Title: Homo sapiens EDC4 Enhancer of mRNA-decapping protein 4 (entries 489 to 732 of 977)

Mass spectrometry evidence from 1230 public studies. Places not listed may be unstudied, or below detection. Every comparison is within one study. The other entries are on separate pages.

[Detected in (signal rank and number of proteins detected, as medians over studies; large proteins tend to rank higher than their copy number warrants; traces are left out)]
- colon organoids  no. 1400 of 3300 (3 studies, 900 to 2000)
- HMEC-1 cells  no. 1400 of 3300 (1 study)
- OV231 cells  no. 2000 of 7200 (1 study)
- iPSC-derived astrocytes (Homo sapiens with JC polyomavirus)  no. 2100 of 7600 (1 study)
- C3A cells  no. 1400 of 3400 (1 study)
- lung microvascular endothelial cells  no. 1600 of 4600 (1 study)
- NCI-H23 cells  no. 1800 of 5400 (2 studies, 1500 to 2000)
- C-33 A cells  no. 880 of 1400 (1 study)
- bone marrow reticulocytes  no. 1000 of 1700 (1 study)
- pericytes (Homo sapiens with Severe acute respiratory syndrome coronavirus 2)  no. 1900 of 6500 (1 study)
- LUHMES cells  no. 1700 of 4700 (2 studies, 1600 to 1700)
- myoblasts  no. 1200 of 2700 (2 studies, 880 to 1600)
- retinal pigment epithelium  no. 2000 of 7100 (1 study)
- SUIT-2.028 cells  no. 1000 of 1700 (1 study)
- colon  no. 1600 of 4400 (6 studies, 720 to 2800)
- HFFF-TERT fibroblasts (Homo sapiens with human cytomegalovirus)  no. 1800 of 5800 (1 study)
- HPAC cells  no. 1600 of 4300 (2 studies, 1400 to 1800)
- monocyte-derived mature dendritic cells (Homo sapiens with Human alphaherpesvirus 1)  no. 1500 of 3900 (1 study)
- kidney endothelial cells  no. 2300 of 8500 (1 study)
- lung endothelial cells  no. 2300 of 8500 (1 study)
- thymus  no. 1400 of 3100 (1 study)
- H4 neuroglioma cells  no. 1400 of 3500 (1 study)
- patient-derived glioblastoma cells  no. 1600 of 4100 (1 study)
- Hs 766T cells  no. 1200 of 2400 (2 studies, 1100 to 1300)
- iPSC-derived cardiomyocytes  no. 1700 of 4600 (8 studies, middle half 1400 to 1800)
- HFF-1 cells (Homo sapiens with Monkeypox virus)  no. 1400 of 3000 (1 study)
- EA.hy926 cells  no. 2200 of 7900 (2 studies, 1500 to 2900)
- blood  no. 1400 of 3400 (1 study)
- bone marrow leukemic blasts  no. 1200 of 2200 (1 study)
- macrophages  no. 1500 of 3600 (2 studies, 1400 to 1600)
- brainstem organoids  no. 1400 of 3000 (1 study)
- BeWo b30 cells  no. 1600 of 4000 (1 study)
- monocyte-derived mature dendritic cells  no. 1600 of 3900 (1 study)
- SK-N-SH cells (Homo sapiens with Severe acute respiratory syndrome coronavirus 2)  no. 1700 of 4600 (1 study)
- AML cells  no. 1900 of 5800 (4 studies, 680 to 2300)
- kidney tubulointerstitium  no. 2100 of 6800 (1 study)
- peripheral blood leukocytes  no. 1600 of 4100 (1 study)
- vertebra bone marrow  no. 1900 of 5400 (1 study)
- HUVEC  no. 2000 of 6500 (5 studies, 1600 to 2200)
- mobilized peripheral blood CD34+ cells  no. 2300 of 8300 (1 study)
- neuroepithelial stem cells  no. 1400 of 3200 (1 study)
- Purkinje cells  no. 1500 of 3400 (1 study)
- monocyte-derived macrophages  no. 1800 of 5000 (8 studies, middle half 1700 to 2700)
- HepAD38 cells  no. 1700 of 4400 (1 study)
- SK-BR-3 cells  no. 1900 of 5600 (3 studies, 470 to 2100)
- RPE1 cells  no. 1600 of 3800 (4 studies, 1300 to 2000)
- iPSC-derived cardiomyocyte differentiation culture  no. 1700 of 4400 (1 study)
- cardiac endothelial cells  no. 2400 of 8400 (1 study)
- esophagus  no. 2000 of 5800 (3 studies, 1800 to 2000)
- limbal epithelial stem cells  no. 1600 of 4100 (1 study)
- monocyte-derived mature dendritic cells (Homo sapiens with Human alphaherpesvirus 2)  no. 1600 of 3900 (1 study)
- colorectal tumor  no. 1800 of 5100 (4 studies, 1600 to 2500)
- prostate cancer organoids  no. 2200 of 7100 (1 study)
- pheochromocytoma cells  no. 1600 of 3600 (1 study)
- bronchial epithelial cells (Homo sapiens with Severe acute respiratory syndrome coronavirus 2)  no. 1900 of 5400 (1 study)
- A549-ACE2 cells (Homo sapiens with Severe acute respiratory syndrome-related coronavirus)  no. 2000 of 5700 (1 study)
- iPSC-derived macrophages  no. 1900 of 5300 (3 studies, 1500 to 2400)
- dermal fibroblasts  no. 1900 of 5300 (10 studies, middle half 1300 to 2400)
- stem cell-derived islets  no. 1800 of 4700 (1 study)
- colon goblet cells  no. 2200 of 6800 (1 study)
- mature monocyte-derived dendritic cells  no. 1600 of 3800 (1 study)
- mature monocyte-derived dendritic cells (Homo sapiens with human herpesvirus 2)  no. 1600 of 3800 (1 study)
- exocrine pancreas  no. 2000 of 5800 (2 studies, 1700 to 2300)
- SUIT-2 cells  no. 1300 of 2300 (2 studies, 1100 to 1400)
- bronchoalveolar lavage fluid  no. 1800 of 4600 (1 study)
- kidney cortex  no. 1600 of 3600 (2 studies, 360 to 2800)
- ventricular zone  no. 1300 of 2600 (1 study)
- low-grade serous ovarian carcinoma cell lines  no. 2000 of 5500 (1 study)
- neurons  no. 2000 of 5800 (1 study)
- NIH:OVCAR-3 cells  no. 1900 of 4900 (1 study)
- OKF6/TERT1 cells  no. 1700 of 4100 (1 study)
- PC-3 and PC-3M cells  no. 1400 of 2600 (1 study)
- liver endothelial cells  no. 2500 of 8400 (1 study)
- jejunal enteroids  no. 2200 of 6700 (1 study)
- kidney organoids  no. 1700 of 3800 (2 studies, 1500 to 1900)
- bronchial epithelial cells (Homo sapiens with Severe acute respiratory syndrome-related coronavirus)  no. 2000 of 5400 (1 study)
- RPTEC/TERT1 cells  no. 1600 of 3300 (2 studies, 1500 to 1700)
- myotubes  no. 1400 of 2500 (3 studies, 850 to 2100)
- bronchial epithelial cells  no. 2000 of 5500 (1 study)
- PEO1 cells  no. 2200 of 6300 (1 study)
- bone marrow mesenchymal stromal cells  no. 1900 of 4800 (2 studies, 1500 to 2300)
- lung adenocarcinoma cells  no. 2300 of 7100 (2 studies)
- intestinal organoid monolayers (Homo sapiens with microbial community)  no. 2200 of 6300 (1 study)
- H1944 cells  no. 1400 of 2700 (1 study)
- liver spheroids  no. 2100 of 5900 (1 study)
- HD-MB03 cells  no. 1800 of 4300 (2 studies, 1400 to 2200)
- paraganglioma  no. 1600 of 3500 (1 study)
- NCH82 cells  no. 1400 of 2600 (1 study)
- double-positive cells  no. 2100 of 5800 (1 study)
- pancreatic islets  no. 1900 of 4700 (3 studies, 1300 to 2400)
- cardiac organoids  no. 2000 of 5200 (2 studies, 1800 to 2300)
- RH36 cells  no. 1800 of 4300 (1 study)
- skeletal muscle myotubes  no. 1700 of 3400 (2 studies, 1600 to 1700)
- ABC-1 cells  no. 1600 of 3300 (1 study)
- Huh7 cells (Homo sapiens with Zika virus)  no. 1200 of 1800 (1 study)
- exocrine pancreas parenchyma  no. 2200 of 5900 (1 study)
- platelets  no. 1700 of 3600 (2 studies, 1400 to 2000)
- bone marrow mesenchymal progenitor cells  no. 1700 of 3500 (1 study)
- tumor-associated macrophages  no. 1900 of 4700 (2 studies, 420 to 3500)
- ES-2 cells  no. 2000 of 4800 (1 study)
- bone marrow stromal stem cells  no. 1700 of 3700 (1 study)
- iPSC-derived endothelial cells  no. 2300 of 6700 (1 study)
- hTERT-BJ-5ta fibroblasts  no. 1400 of 2300 (1 study)
- 2-cell embryo  no. 2200 of 6100 (1 study)
- endometrium  no. 1800 of 4000 (1 study)
- craniopharyngioma  no. 2100 of 5300 (1 study)
- OVSAHO cells  no. 2000 of 5000 (1 study)
- leukemic stem/progenitor cells  no. 2600 of 7800 (1 study)
- HCA2 fibroblasts  no. 1300 of 2000 (1 study)
- pancreatic tumor  no. 2600 of 8200 (2 studies, 2400 to 2900)
- pelvis bone marrow  no. 2100 of 5500 (1 study)
- breast tumor  no. 2000 of 4600 (5 studies, 1100 to 2800)
- myoblasts (Homo sapiens with Zika virus)  no. 1700 of 3300 (1 study)
- adrenal gland  no. 2400 of 6900 (2 studies, 1700 to 3200)
- aortic endothelial cells  no. 2300 of 6100 (2 studies, 2200 to 2400)
- pancreas  no. 2300 of 6200 (3 studies, 1600 to 2800)
- skull  no. 1900 of 4200 (2 studies, 1500 to 2300)
- HBEC3-KT cells  no. 2000 of 4600 (1 study)
- HCT-15 cells  no. 2200 of 5900 (2 studies, 1400 to 3100)
- cerebellum  no. 1700 of 3500 (2 studies, 1600 to 1900)
- Capan-2 cells  no. 1400 of 2400 (3 studies, 1200 to 1600)
- honeycomb cyst airway  no. 1700 of 3500 (1 study)
- PL45 cells  no. 1500 of 2500 (1 study)
- Huh7 cells (Homo sapiens with Dengue virus)  no. 1300 of 1800 (1 study)
- kidney tubules  no. 2100 of 5000 (1 study)
- blood outgrowth endothelial cells  no. 2700 of 8300 (1 study)
- brain  no. 2200 of 5700 (2 studies, 2000 to 2500)
- valve interstitial cells  no. 2600 of 7600 (1 study)
- WM-266-4 cells  no. 1500 of 2500 (1 study)
- liver metastasis  no. 2500 of 7000 (1 study)
- adipose-derived stem cells  no. 1700 of 3100 (1 study)
- HEL cells  no. 2200 of 5500 (1 study)
- pancreatic stroma  no. 2200 of 5300 (1 study)
- LGG275 astrocytoma cells  no. 2200 of 5300 (1 study)
- IMR-32 cells  no. 1700 of 3200 (1 study)
- HBLAK cells  no. 1500 of 2400 (1 study)
- HSMM-C3 cells  no. 2000 of 4100 (1 study)
- skin  no. 2000 of 4200 (6 studies, 1500 to 2900)
- lung  no. 2100 of 4700 (7 studies, 1400 to 3000)
- skull bone marrow  no. 2000 of 4300 (1 study)
- astrocytes (Homo sapiens with Severe acute respiratory syndrome coronavirus 2)  no. 2300 of 5600 (1 study)
- colon mucosa  no. 1900 of 3700 (4 studies, 1100 to 2200)
- hepatocytes  no. 2200 of 5200 (2 studies, 2000 to 2400)
- astrocytes (Homo sapiens with Human immunodeficiency virus 1 with Severe acute respiratory syndrome coronavirus 2)  no. 2300 of 5600 (1 study)
- umbilical cord blood  no. 1400 of 2200 (1 study)
- vertebra  no. 2300 of 5700 (1 study)
- intermediate monocytes  no. 2000 of 4100 (1 study)
- coronary artery smooth muscle cells  no. 1900 of 3600 (2 studies, 1600 to 2100)
- KURAMOCHI cells  no. 2200 of 5100 (1 study)
- CaOV3 cells  no. 2200 of 5000 (1 study)
- RD cells (Homo sapiens with Enterovirus A71)  no. 1600 of 2600 (1 study)
- breast  no. 2500 of 6600 (2 studies, 1700 to 3300)
- BJ fibroblasts  no. 1600 of 2500 (1 study)
- blastocyst  no. 2400 of 5800 (1 study)
- kidney  no. 2100 of 4500 (3 studies, 1900 to 3000)
- blood neutrophils  no. 2000 of 4200 (4 studies, 1800 to 2500)
- jejunal mucosa  no. 2500 of 6400 (1 study)
- pancreatic β-like cell spheroids  no. 1500 of 2400 (1 study)
- transplanted colon organoids  no. 2200 of 4700 (1 study)
- LN-18 cells  no. 1500 of 2300 (1 study)
- telencephalic organoids  no. 2400 of 5900 (1 study)
- 92-1 cells  no. 1700 of 2900 (1 study)
- 786-O cells  no. 1500 of 2200 (1 study)
- coronary artery endothelial cells  no. 2200 of 4700 (3 studies, 1600 to 2400)
- N/TERT-1 keratinocytes  no. 2700 of 6900 (1 study)
- astrocytes  no. 2000 of 4000 (3 studies, 1000 to 2300)
- intestine  no. 1600 of 2600 (1 study)
- SGBS preadipocytes  no. 1700 of 2600 (1 study)
- NUGC cells  no. 1600 of 2200 (1 study)
- hepatocyte spheroids  no. 1800 of 3100 (1 study)
- BT12 cells  no. 1600 of 2400 (1 study)
- mammary epithelial and breast cancer cell lines  no. 2200 of 4300 (1 study)
- heart  no. 2000 of 3600 (2 studies, 1500 to 2500)
- perirhinal cortex  no. 2400 of 4900 (1 study)
- cardiac fibroblasts  no. 1700 of 2400 (1 study)
- 3D bone model  no. 2000 of 3300 (1 study)
- iPSC-derived midbrain dopaminergic neurons  no. 2800 of 6800 (2 studies, 2100 to 3400)
- circulating osteoprogenitor cells  no. 1800 of 2900 (1 study)
- CHLA-266 cells  no. 1800 of 2700 (1 study)
- glioblastoma tumor  no. 1900 of 3100 (1 study)
- jejunal enterocytes  no. 2700 of 6200 (1 study)
- proximal tubular epithelial cells  no. 2700 of 6400 (1 study)
- microglia  no. 2900 of 7200 (1 study)
- diffuse intrinsic pontine glioma cells  no. 1800 of 2600 (1 study)
- placental villi  no. 2000 of 3200 (1 study)
- articular chondrocytes  no. 2900 of 7200 (1 study)
- placental villi (Homo sapiens with Zika virus)  no. 2000 of 3200 (1 study)
- intracellular in epithelial cells (Pseudomonas aeruginosa with Homo sapiens)  no. 2300 of 4200 (1 study)
- RCC4 cells  no. 2800 of 6300 (1 study)
- small airway  no. 1800 of 2600 (1 study)
- temporal cortex  no. 2400 of 4800 (2 studies, 2100 to 2700)
- olfactory neuroepithelial cells  no. 1900 of 2900 (1 study)
- HCC1937 cells  no. 2300 of 4100 (1 study)
- white matter  no. 3000 of 6900 (1 study)
- H226 cells  no. 2000 of 3100 (1 study)
- pancreatic cancer cell lines  no. 2100 of 3500 (1 study)
- podocytes  no. 1900 of 2900 (1 study)
- colorectal adenoma  no. 2600 of 5200 (2 studies, 1600 to 3600)
- CuFi-5 cells  no. 2200 of 3700 (1 study)
- epidermis of skin equivalent  no. 2200 of 3700 (1 study)
- HGEK-16 gingival keratinocytes (Homo sapiens with Aggregatibacter aphrophilus with Aggregatibacter actinomycetemcomitans)  no. 2100 of 3300 (1 study)
- germinal vesicle oocytes  no. 2800 of 6000 (1 study)
- K029A cells  no. 3000 of 6600 (1 study)
- cardiac microtissue  no. 2100 of 3300 (1 study)
- myocardium  no. 1900 of 2800 (1 study)
- HGEK-16 gingival keratinocytes (Homo sapiens with Aggregatibacter aphrophilus)  no. 2100 of 3300 (1 study)
- low-density neutrophils  no. 2100 of 3200 (1 study)
- liver  no. 2600 of 5000 (12 studies, middle half 2400 to 2900)
- Tig120 fibroblasts  no. 2200 of 3500 (1 study)
- MDA-MB-415 cells  no. 2300 of 4000 (1 study)
- substantia nigra  no. 2700 of 5200 (1 study)
- skin organoid epidermis  no. 3200 of 7100 (1 study)
- oral squamous cell carcinoma  no. 2600 of 4600 (1 study)
- neutrophils  no. 2400 of 3900 (2 studies, 1600 to 3200)
- hippocampal graft (Homo sapiens with Mus musculus)  no. 3300 of 7600 (1 study)
- HGEK-16 gingival keratinocytes  no. 2100 of 3100 (1 study)
- heart left ventricle  no. 3200 of 6800 (2 studies, 2500 to 3800)
- mammary xenograft tumor (Homo sapiens with Mus musculus)  no. 3500 of 8100 (1 study)
- entorhinal cortex  no. 2700 of 4800 (1 study)
- thyroid gland  no. 2500 of 4100 (2 studies)
- HGEK-16 gingival keratinocytes (Homo sapiens with Aggregatibacter actinomycetemcomitans)  no. 2200 of 3300 (1 study)
- skeletal muscle  no. 2500 of 4200 (3 studies, 380 to 2900)
- hippocampus  no. 2800 of 5000 (2 studies, 2500 to 3000)
- sperm  no. 2800 of 5000 (3 studies, 1500 to 3500)
- olfactory mucosa  no. 2300 of 3300 (1 study)
- left ventricle  no. 3200 of 6200 (3 studies, 830 to 3400)
- teratoma  no. 2400 of 3400 (1 study)
- CA1 region of hippocampus  no. 3100 of 5300 (1 study)
- right atrium  no. 3100 of 5200 (2 studies, 2800 to 3500)
- cerebral cortex  no. 3200 of 5500 (2 studies, 3200 to 3300)
- urinary bladder  no. 3000 of 4600 (1 study)
- bile duct  no. 3000 of 4600 (1 study)
- high-grade glioma  no. 3100 of 4600 (1 study)
- left atrium  no. 3500 of 5300 (1 study)
- thoracic aorta  no. 4000 of 6800 (1 study)
- interventricular septum  no. 3700 of 5400 (1 study)

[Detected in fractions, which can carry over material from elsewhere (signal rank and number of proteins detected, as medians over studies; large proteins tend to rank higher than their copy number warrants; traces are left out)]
- rhabdomyosarcoma cells, membranes  no. 130 of 4500 (1 study)
- KE-37 cells, centrosomes  no. 240 of 3000 (1 study)
- keratinocytes, integrin adhesion complexes  no. 170 of 1500 (1 study)
- Huh7 cells, cytoplasm  no. 350 of 5700 (1 study)
- fibroblasts, organelles (Homo sapiens with Murine respirovirus)  no. 420 of 6700 (1 study)
- MCF-12F cells, mitochondria  no. 250 of 2100 (1 study)
- myoblasts, membranes  no. 310 of 3000 (1 study)
- fibroblasts, organelles  no. 480 of 6700 (1 study)